Arabidopsis thaliana TRM9 – tRNA (carboxymethyluridine(34)-5-O)-methyltransferase [Q94A09]

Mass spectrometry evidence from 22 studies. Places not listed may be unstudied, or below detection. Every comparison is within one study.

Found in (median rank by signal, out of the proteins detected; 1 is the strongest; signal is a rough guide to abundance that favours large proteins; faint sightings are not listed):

  cell suspension culture: #1200 of 4800 (1 study)
  cultured cells: #1100 of 3500 (3 studies, 1100 to 2800)
  seedling: #2300 of 5600 (8 studies, middle half 1900 to 2800)
  whole plant: #2400 of 4900 (3 studies, 1700 to 2600)
  leaf epidermis: #2200 of 3700 (1 study)
  shoot: #3000 of 5300 (2 studies, 2100 to 3900)
  leaf: #2900 of 4300 (1 study)
  root: #3100 of 4800 (3 studies, 2900 to 5300)
  seed: #4700 of 7800 (1 study)

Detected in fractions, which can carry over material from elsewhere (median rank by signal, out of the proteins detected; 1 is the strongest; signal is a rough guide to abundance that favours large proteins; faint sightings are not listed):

  cell suspension culture, soluble fraction: #850 of 6000 (1 study)

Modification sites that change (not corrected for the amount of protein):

  S38 phosphorylation (Q94A09): phosphite vs phosphate-starved — Arabidopsis thaliana suspension cell cultures — 5.7-fold lower (n=3)
  S45 phosphorylation (Q94A09): phosphite vs phosphate-starved — Arabidopsis thaliana suspension cell cultures — 3.1-fold lower (n=3)